**FOX2 Berberine bridge enzyme-like 4, Arabidopsis thaliana [Q9FZC5]**

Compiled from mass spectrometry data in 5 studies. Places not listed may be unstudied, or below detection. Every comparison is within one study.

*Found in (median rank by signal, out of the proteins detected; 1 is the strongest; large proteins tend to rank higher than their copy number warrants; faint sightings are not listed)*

• root; rank 520 of 4200 (2 studies, 470 to 570)

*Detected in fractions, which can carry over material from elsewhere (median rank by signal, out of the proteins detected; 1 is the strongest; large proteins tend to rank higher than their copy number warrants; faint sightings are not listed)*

• leaf apoplast, apoplastic fluid (Arabidopsis thaliana with Albugo laibachii); rank 400 of 2000 (1 study)
• leaf apoplast, apoplastic fluid (Arabidopsis thaliana with Albugo candida); rank 590 of 2000 (1 study)

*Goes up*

• leaves of 28-day-old Arabidopsis thaliana plants; pNHP2 line vs wild type: quantified only in pNHP2 (n=3)
• apoplastic fluid from leaves of Arabidopsis thaliana; Albugo candida Nc2 infection (10 days) vs uninfected: 7.9-fold (n=3)
• 12-day-old Arabidopsis thaliana seedlings; snap33-1 mutant vs wild type: 34-fold (n=3)

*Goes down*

• roots of Arabidopsis thaliana seedlings; G. diazotrophicus PAL5 volatiles (21 days) vs no volatiles: 3.9-fold (n=3)
• roots of 11-day-old Arabidopsis thaliana seedlings; 10 mM KNO3 vs 1 mM KNO3, in nlp7 mutant: 3.5-fold (n=4)
• roots of 11-day-old Arabidopsis thaliana seedlings; 10 mM KNO3 vs 1 mM KNO3, in anac mutant: 5.6-fold (n=3)